Title: Oryza sativa Os04g0577000, Os04g0577000 protein

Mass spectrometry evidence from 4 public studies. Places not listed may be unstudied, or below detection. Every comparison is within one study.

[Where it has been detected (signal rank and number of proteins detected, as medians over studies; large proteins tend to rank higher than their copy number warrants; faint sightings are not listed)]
leaf; #2400 of 7500 (3 studies, 2000 to 3600)
seed; #2300 of 6000 (1 study)
seedling; #2200 of 4200 (1 study)